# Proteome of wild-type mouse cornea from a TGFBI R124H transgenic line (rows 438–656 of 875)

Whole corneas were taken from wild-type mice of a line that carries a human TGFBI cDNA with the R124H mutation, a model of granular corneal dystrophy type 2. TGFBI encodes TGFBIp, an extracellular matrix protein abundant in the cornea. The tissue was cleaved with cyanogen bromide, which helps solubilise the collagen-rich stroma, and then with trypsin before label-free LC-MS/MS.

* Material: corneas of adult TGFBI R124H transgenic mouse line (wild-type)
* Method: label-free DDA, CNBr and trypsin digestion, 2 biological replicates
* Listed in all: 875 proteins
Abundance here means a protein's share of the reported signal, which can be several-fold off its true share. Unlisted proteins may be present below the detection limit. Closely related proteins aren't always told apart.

| rank | gene name | description | amount (ppm) | found in |
| --- | --- | --- | --- | --- |
| 438 | Ap1b1 | AP-1 complex subunit beta-1 | 90 | 2/2 |
| 439 | Etfb | Electron transfer flavoprotein subunit beta | 90 | 2/2 |
| 440 | Eef1d | Elongation factor 1-delta | 90 | 2/2 |
| 441 | Ostf1 | Osteoclast-stimulating factor 1 | 90 | 2/2 |
| 442 | Tecr | Very-long-chain enoyl-CoA reductase | 89 | 2/2 |
| 443 | Rack1 | Small ribosomal subunit protein RACK1 | 88 | 2/2 |
| 444 | Pafah1b2 | Platelet-activating factor acetylhydrolase IB subunit alpha2 | 87 | 2/2 |
| 445 | Lasp1 | LIM and SH3 domain protein 1 | 87 | 2/2 |
| 446 | Pdia4 | Protein disulfide-isomerase A4 | 87 | 2/2 |
| 447 | Psap | Prosaposin | 86 | 2/2 |
| 448 | Ckm | Creatine kinase M-type | 85 | 2/2 |
| 449 | Actr1a | Alpha-centractin | 85 | 2/2 |
| 450 | Ctnnb1 | Catenin beta-1 | 85 | 2/2 |
| 451 | Col8a2 | Collagen alpha-2(VIII) chain | 84 | 2/2 |
| 452 | Nid2 | Nidogen-2 | 84 | 2/2 |
| 453 | Hp1bp3 | Heterochromatin protein 1-binding protein 3 | 84 | 2/2 |
| 454 | Ahcy | Adenosylhomocysteinase | 83 | 2/2 |
| 455 | Snrpe | Small nuclear ribonucleoprotein E | 82 | 2/2 |
| 456 | Slc25a11 | Mitochondrial 2-oxoglutarate/malate carrier protein | 80 | 2/2 |
| 457 | Lxn | Latexin | 79 | 2/2 |
| 458 | Capzb | F-actin-capping protein subunit beta | 79 | 2/2 |
| 459 | Hnrnpm | Heterogeneous nuclear ribonucleoprotein M | 79 | 2/2 |
| 460 | Hnrnpc | Heterogeneous nuclear ribonucleoproteins C1/C2 | 79 | 2/2 |
| 461 | Mvp | Major vault protein | 79 | 2/2 |
| 462 | Gda | Guanine deaminase | 79 | 2/2 |
| 463 | Psma2 | Proteasome subunit alpha type-2 | 78 | 2/2 |
| 464 | Serpinc1 | Antithrombin-III | 78 | 2/2 |
| 465 | Snrpd1 | Small nuclear ribonucleoprotein Sm D1 | 78 | 2/2 |
| 466 | Ighm | Immunoglobulin heavy constant mu | 77 | 2/2 |
| 467 | Anpep | Aminopeptidase N | 76 | 2/2 |
| 468 | Eif3l | Eukaryotic translation initiation factor 3 subunit L | 76 | 2/2 |
| 469 | Cd44 | CD44 antigen | 76 | 2/2 |
| 470 | Itih1 | Inter-alpha-trypsin inhibitor heavy chain H1 | 76 | 2/2 |
| 471 | U2af2 | Splicing factor U2AF 65 kDa subunit | 76 | 2/2 |
| 472 | 2200002D01Rik | RIKEN cDNA 2200002D01 gene | 76 | 2/2 |
| 473 | Glud1 | Glutamate dehydrogenase 1, mitochondrial | 76 | 2/2 |
| 474 | Glod4 | Glyoxalase domain-containing protein 4 | 76 | 2/2 |
| 475 | Csnk1a1 | Casein kinase I isoform alpha | 75 | 2/2 |
| 476 | Rps21 | Small ribosomal subunit protein eS21 | 75 | 2/2 |
| 477 | Hspd1 | 60 kDa heat shock protein, mitochondrial | 75 | 2/2 |
| 478 | Rhoa/Rhoc | Transforming protein RhoA | 72 | 2/2 |
| 479 | Eps8l2 | Epidermal growth factor receptor kinase substrate 8-like protein 2 | 72 | 2/2 |
| 480 | Lamb1 | Laminin subunit beta-1 | 71 | 2/2 |
| 481 | Crybb2 | Beta-crystallin B2 | 71 | 2/2 |
| 482 | Arhgdia | Rho GDP-dissociation inhibitor 1 | 71 | 2/2 |
| 483 | Copa | Coatomer subunit alpha | 70 | 2/2 |
| 484 | Sars1 | Serine--tRNA ligase, cytoplasmic | 70 | 2/2 |
| 485 | Rtn4 | Reticulon-4 | 70 | 2/2 |
| 486 | Pafah1b3 | Platelet-activating factor acetylhydrolase IB subunit alpha1 | 70 | 2/2 |
| 487 | G3bp1 | Ras GTPase-activating protein-binding protein 1 | 70 | 2/2 |
| 488 | Eif3e | Eukaryotic translation initiation factor 3 subunit E | 70 | 2/2 |
| 489 | Dnpep | Aspartyl aminopeptidase | 69 | 2/2 |
| 490 | Srpx2 | Sushi repeat-containing protein SRPX2 | 69 | 2/2 |
| 491 | Anxa4 | Annexin A4 | 69 | 2/2 |
| 492 | Capza2/Capza1 | F-actin-capping protein subunit alpha-2 | 69 | 2/2 |
| 493 | Col17a1 | Collagen alpha-1(XVII) chain | 69 | 2/2 |
| 494 | Nudt21 | Cleavage and polyadenylation specificity factor subunit 5 | 69 | 2/2 |
| 495 | Rab14 | Ras-related protein Rab-14 | 69 | 2/2 |
| 496 | Por | NADPH--cytochrome P450 reductase | 69 | 2/2 |
| 497 | Nqo1 | NAD(P)H dehydrogenase [quinone] 1 | 69 | 2/2 |
| 498 | Cfh | Complement factor H | 69 | 2/2 |
| 499 | Gnai2/Gnai3/Gnao1/… | Guanine nucleotide-binding protein G(i) subunit alpha-2 | 68 | 2/2 |
| 500 | Acadl | Long-chain specific acyl-CoA dehydrogenase, mitochondrial | 68 | 2/2 |
| 501 | Psmb6 | Proteasome subunit beta type-6 | 68 | 2/2 |
| 502 | Ddt | D-dopachrome decarboxylase | 68 | 2/2 |
| 503 | Selenbp1/Selenbp2 | Methanethiol oxidase | 68 | 2/2 |
| 504 | Htra1 | Serine protease HTRA1 | 68 | 2/2 |
| 505 | Pura | Transcriptional activator protein Pur-alpha | 68 | 2/2 |
| 506 | Epb41l1 | Band 4.1-like protein 1 | 66 | 2/2 |
| 507 | Psmd11 | 26S proteasome non-ATPase regulatory subunit 11 | 66 | 2/2 |
| 508 | Tagln2 | Transgelin-2 | 66 | 2/2 |
| 509 | Nedd8 | Ubiquitin-like protein NEDD8 | 66 | 2/2 |
| 510 | Gpnmb | Transmembrane glycoprotein NMB | 66 | 1/2 |
| 511 | Myo6 | Unconventional myosin-VI | 66 | 2/2 |
| 512 | Ppp1cc/Ppp1cb | Serine/threonine-protein phosphatase PP1-gamma catalytic subunit | 66 | 2/2 |
| 513 | Rap1b/Rap1a | Ras-related protein Rap-1b | 65 | 2/2 |
| 514 | Tnc | Tenascin | 65 | 2/2 |
| 515 | Akr1a1 | Aldo-keto reductase family 1 member A1 | 65 | 2/2 |
| 516 | Psmd2 | 26S proteasome non-ATPase regulatory subunit 2 | 65 | 2/2 |
| 517 | Cdc42 | Cell division control protein 42 homolog | 65 | 2/2 |
| 518 | Apoa4 | Apolipoprotein A-IV | 65 | 2/2 |
| 519 | Lamc2 | Laminin subunit gamma-2 | 64 | 2/2 |
| 520 | Psmb2 | Proteasome subunit beta type-2 | 64 | 2/2 |
| 521 | Rps27/Rps27l | Small ribosomal subunit protein eS27 | 64 | 1/2 |
| 522 | Sar1b/Sar1a | Small COPII coat GTPase SAR1B | 64 | 2/2 |
| 523 | Padi4/Padi3 | Protein-arginine deiminase type-4 | 63 | 2/2 |
| 524 | Dsc2 | Desmocollin-2 | 63 | 2/2 |
| 525 | Bcl2l13 | Bcl-2-like protein 13 | 63 | 2/2 |
| 526 | Atp6v1a | V-type proton ATPase catalytic subunit A | 63 | 2/2 |
| 527 | Atp1b3 | Sodium/potassium-transporting ATPase subunit beta-3 | 62 | 2/2 |
| 528 | Rpl34 | Large ribosomal subunit protein eL34 | 62 | 1/2 |
| 529 | Eif3a | Eukaryotic translation initiation factor 3 subunit A | 62 | 2/2 |
| 530 | Cct5 | T-complex protein 1 subunit epsilon | 62 | 2/2 |
| 531 | Dpysl2 | Dihydropyrimidinase-related protein 2 | 62 | 2/2 |
| 532 | Otub1 | Ubiquitin thioesterase OTUB1 | 62 | 2/2 |
| 533 | Tmod3 | Tropomodulin-3 | 62 | 2/2 |
| 534 | Znf185 | Zinc finger protein 185 | 62 | 2/2 |
| 535 | Mapre1 | Microtubule-associated protein RP/EB family member 1 | 61 | 2/2 |
| 536 | Acsl1 | Long-chain-fatty-acid--CoA ligase 1 | 61 | 2/2 |
| 537 | Hsd17b10 | 3-hydroxyacyl-CoA dehydrogenase type-2 | 61 | 2/2 |
| 538 | Srsf1 | Serine/arginine-rich splicing factor 1 | 61 | 2/2 |
| 539 | Vapa/Vapb | Vesicle-associated membrane protein-associated protein A | 60 | 2/2 |
| 540 | Pdxk | Pyridoxal kinase | 60 | 2/2 |
| 541 | Psma3 | Proteasome subunit alpha type-3 | 60 | 2/2 |
| 542 | Phb2 | Prohibitin-2 | 60 | 2/2 |
| 543 | Atic | Bifunctional purine biosynthesis protein ATIC | 59 | 2/2 |
| 544 | Psmb3 | Proteasome subunit beta type-3 | 59 | 2/2 |
| 545 | Ranbp1 | Ran-specific GTPase-activating protein | 59 | 2/2 |
| 546 | Cdk17/Cdk5 | Cyclin-dependent kinase 17 | 59 | 1/2 |
| 547 | Lypla1 | Acyl-protein thioesterase 1 | 59 | 2/2 |
| 548 | Ifi202 | Interferon-activable protein 202 | 59 | 2/2 |
| 549 | Tmpo | Lamina-associated polypeptide 2, isoforms beta/delta/epsilon/gamma | 58 | 2/2 |
| 550 | Nap1l4 | Nucleosome assembly protein 1-like 4 | 58 | 2/2 |
| 551 | Cast | Calpastatin | 58 | 2/2 |
| 552 | Flnb | Filamin-B | 58 | 2/2 |
| 553 | Adh5 | Alcohol dehydrogenase class-3 | 58 | 2/2 |
| 554 | Rpl22 | Large ribosomal subunit protein eL22 | 58 | 1/2 |
| 555 | Ola1 | Obg-like ATPase 1 | 58 | 2/2 |
| 556 | Ckb | Creatine kinase B-type | 58 | 2/2 |
| 557 | Ak1 | Adenylate kinase isoenzyme 1 | 57 | 2/2 |
| 558 | Septin7 | Septin-7 | 57 | 2/2 |
| 559 | Mgarp | Protein MGARP | 57 | 1/2 |
| 560 | Ddb1 | DNA damage-binding protein 1 | 57 | 2/2 |
| 561 | Idh2 | Isocitrate dehydrogenase [NADP], mitochondrial | 57 | 2/2 |
| 562 | Cox6c | Cytochrome c oxidase subunit 6C | 57 | 2/2 |
| 563 | Rpn1 | Dolichyl-diphosphooligosaccharide--protein glycosyltransferase subunit 1 | 57 | 2/2 |
| 564 | Acadm | Medium-chain specific acyl-CoA dehydrogenase, mitochondrial | 57 | 2/2 |
| 565 | Acat1 | Acetyl-CoA acetyltransferase, mitochondrial | 57 | 2/2 |
| 566 | Sbspon | Somatomedin-B and thrombospondin type-1 domain-containing protein | 56 | 2/2 |
| 567 | Col4a6 | Collagen, type IV, alpha 6 | 56 | 2/2 |
| 568 | Pcbp2 | Poly(rC)-binding protein 2 | 56 | 2/2 |
| 569 | Elavl1 | ELAV-like protein 1 | 56 | 2/2 |
| 570 | Serpinb6 | Serpin B6 | 55 | 2/2 |
| 571 | Aspn | Asporin | 55 | 2/2 |
| 572 | Cyp2f2 | Cytochrome P450 2F2 | 55 | 2/2 |
| 573 | Scel | Sciellin | 55 | 2/2 |
| 574 | Eif4h | Eukaryotic translation initiation factor 4H | 55 | 2/2 |
| 575 | Tuba4a | Tubulin alpha-4A chain | 54 | 1/2 |
| 576 | Pdhb | Pyruvate dehydrogenase E1 component subunit beta, mitochondrial | 53 | 2/2 |
| 577 | Ddx5 | Probable ATP-dependent RNA helicase DDX5 | 53 | 2/2 |
| 578 | Oasl2 | 2'-5'-oligoadenylate synthase-like protein 2 | 53 | 1/2 |
| 579 | Upk3bl1 | Uroplakin-3b-like protein 1 | 53 | 1/2 |
| 580 | Oxct1 | Succinyl-CoA:3-ketoacid coenzyme A transferase 1, mitochondrial | 52 | 2/2 |
| 581 | Ipo5 | Importin-5 | 52 | 2/2 |
| 582 | Rab5c | Ras-related protein Rab-5C | 52 | 2/2 |
| 583 | Hdgf | Hepatoma-derived growth factor | 52 | 2/2 |
| 584 | Sag | S-arrestin | 51 | 2/2 |
| 585 | Hsd17b12 | Very-long-chain 3-oxoacyl-CoA reductase | 51 | 2/2 |
| 586 | Ptma | Prothymosin alpha | 50 | 2/2 |
| 587 | Fgg | Fibrinogen gamma chain | 50 | 2/2 |
| 588 | Adss2 | Adenylosuccinate synthetase isozyme 2 | 50 | 2/2 |
| 589 | Nucb1 | Nucleobindin-1 | 49 | 2/2 |
| 590 | Slc25a1 | Tricarboxylate transport protein, mitochondrial | 49 | 2/2 |
| 591 | Rpl35a | Large ribosomal subunit protein eL33 | 49 | 1/2 |
| 592 | Myo1c | Unconventional myosin-Ic | 49 | 2/2 |
| 593 | Snrpb2/Snrpa | U2 small nuclear ribonucleoprotein B'' | 49 | 2/2 |
| 594 | Lta4h | Leukotriene A-4 hydrolase | 48 | 2/2 |
| 595 | Dnm2 | Dynamin-2 | 48 | 2/2 |
| 596 | Psmb5 | Proteasome subunit beta type-5 | 48 | 2/2 |
| 597 | Prpf8 | Pre-mRNA-processing-splicing factor 8 | 48 | 2/2 |
| 598 | Psmb4 | Proteasome subunit beta type-4 | 48 | 1/2 |
| 599 | Pygb | Glycogen phosphorylase, brain form | 48 | 2/2 |
| 600 | Psmd8 | 26S proteasome non-ATPase regulatory subunit 8 | 47 | 2/2 |
| 601 | Eif2s1 | Eukaryotic translation initiation factor 2 subunit 1 | 47 | 2/2 |
| 602 | Ogdh | 2-oxoglutarate dehydrogenase complex component E1 | 46 | 2/2 |
| 603 | Fis1 | Mitochondrial fission 1 protein | 46 | 2/2 |
| 604 | Psmc3 | 26S proteasome regulatory subunit 6A | 46 | 2/2 |
| 605 | Eif3c | Eukaryotic translation initiation factor 3 subunit C | 46 | 2/2 |
| 606 | Ugt1a6 | UDP-glucuronosyltransferase 1A6 | 46 | 2/2 |
| 607 | Mtco1 | Cytochrome c oxidase subunit 1 | 45 | 2/2 |
| 608 | Cfl1 | Cofilin-1 | 45 | 2/2 |
| 609 | Rho | Rhodopsin | 45 | 2/2 |
| 610 | Phb1 | Prohibitin 1 | 45 | 2/2 |
| 611 | Cdh1 | Cadherin-1 | 45 | 2/2 |
| 612 | Copb2 | Coatomer subunit beta' | 45 | 2/2 |
| 613 | Fam83h | Protein FAM83H | 45 | 2/2 |
| 614 | Pnp | Purine nucleoside phosphorylase | 44 | 2/2 |
| 615 | Grhpr | Glyoxylate reductase/hydroxypyruvate reductase | 44 | 2/2 |
| 616 | Psmc5 | 26S proteasome regulatory subunit 8 | 44 | 2/2 |
| 617 | Hnrnpa0 | Heterogeneous nuclear ribonucleoprotein A0 | 44 | 2/2 |
| 618 | Kctd12 | BTB/POZ domain-containing protein KCTD12 | 44 | 2/2 |
| 619 | Tmed10 | Transmembrane emp24 domain-containing protein 10 | 44 | 2/2 |
| 620 | Sec61g | Protein transport protein Sec61 subunit gamma | 44 | 2/2 |
| 621 | Ldhb | L-lactate dehydrogenase B chain | 44 | 2/2 |
| 622 | Cd9 | CD9 antigen | 44 | 1/2 |
| 623 | Cyfip1/Cyfip2 | Cytoplasmic FMR1-interacting protein 1 | 43 | 2/2 |
| 624 | Slc25a12/Slc25a13 | Electrogenic aspartate/glutamate antiporter SLC25A12, mitochondrial | 43 | 2/2 |
| 625 | Pvalb | Parvalbumin alpha | 43 | 2/2 |
| 626 | Tmem43 | Transmembrane protein 43 | 43 | 2/2 |
| 627 | Gstm2 | Glutathione S-transferase Mu 2 | 43 | 2/2 |
| 628 | Rpl23 | Large ribosomal subunit protein uL14 | 42 | 1/2 |
| 629 | Rpn2 | Dolichyl-diphosphooligosaccharide--protein glycosyltransferase subunit 2 | 42 | 2/2 |
| 630 | Prep | Prolyl endopeptidase | 42 | 2/2 |
| 631 | Itih3 | Inter-alpha-trypsin inhibitor heavy chain H3 | 42 | 2/2 |
| 632 | Ddx1 | ATP-dependent RNA helicase DDX1 | 42 | 2/2 |
| 633 | Slc3a2 | Amino acid transporter heavy chain SLC3A2 | 42 | 2/2 |
| 634 | Ptpa | Serine/threonine-protein phosphatase 2A activator | 42 | 2/2 |
| 635 | Matr3 | Matrin-3 | 42 | 2/2 |
| 636 | Septin2 | Septin-2 | 42 | 2/2 |
| 637 | Ddost | Dolichyl-diphosphooligosaccharide--protein glycosyltransferase 48 kDa subunit | 42 | 2/2 |
| 638 | Anxa3 | Annexin A3 | 41 | 2/2 |
| 639 | Hadhb | Trifunctional enzyme subunit beta, mitochondrial | 41 | 2/2 |
| 640 | Fah | Fumarylacetoacetase | 41 | 2/2 |
| 641 | Sord | Sorbitol dehydrogenase | 41 | 2/2 |
| 642 | Map2k2/Map2k1 | Dual specificity mitogen-activated protein kinase kinase 2 | 41 | 2/2 |
| 643 | Cndp2 | Cytosolic non-specific dipeptidase | 41 | 2/2 |
| 644 | Tln1 | Talin-1 | 40 | 2/2 |
| 645 | Eif4b | Eukaryotic translation initiation factor 4B | 40 | 2/2 |
| 646 | Psmd3 | 26S proteasome non-ATPase regulatory subunit 3 | 40 | 2/2 |
| 647 | Lypd3 | Ly6/PLAUR domain-containing protein 3 | 40 | 2/2 |
| 648 | Cab39 | Calcium-binding protein 39 | 40 | 2/2 |
| 649 | Naxe | NAD(P)H-hydrate epimerase | 39 | 2/2 |
| 650 | Erp29 | Endoplasmic reticulum resident protein 29 | 39 | 2/2 |
| 651 | Abhd14b | Putative protein-lysine deacylase ABHD14B | 39 | 2/2 |
| 652 | Mtatp6 | ATP synthase F(0) complex subunit a | 39 | 2/2 |
| 653 | Diaph1 | Protein diaphanous homolog 1 | 39 | 2/2 |
| 654 | Hsd17b2 | Estradiol 17-beta-dehydrogenase 2 | 39 | 2/2 |
| 655 | Ilf2 | Interleukin enhancer-binding factor 2 | 38 | 2/2 |
| 656 | Rnpep | Aminopeptidase B | 38 | 2/2 |